## Arabidopsis thaliana T-complex protein 11 (At4g09150)

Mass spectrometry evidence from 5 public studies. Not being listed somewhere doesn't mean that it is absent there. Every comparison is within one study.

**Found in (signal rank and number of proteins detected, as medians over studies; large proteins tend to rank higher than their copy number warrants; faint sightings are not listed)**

- embryo; no. 720 of 1900 (1 study)
- seed; no. 3600 of 7800 (1 study)
- whole plant; no. 5400 of 10000 (1 study)

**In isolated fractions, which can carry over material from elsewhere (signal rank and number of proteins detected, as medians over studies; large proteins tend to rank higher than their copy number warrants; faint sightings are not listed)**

- seed, polysomes; no. 1200 of 5300 (1 study)

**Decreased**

- imbibed (48 h) vs freshly harvested seeds, polysomal fraction, in seeds of Arabidopsis thaliana accession Col-0: 6.7× (n=3)
- 72 h white light vs 0 h (etiolated), in whole seedlings of Arabidopsis thaliana Col-0 grown 3 days in the dark: 1.7× (n=3)
- 96 h white light vs 0 h (etiolated), in whole seedlings of Arabidopsis thaliana Col-0 grown 3 days in the dark: 1.7× (n=3)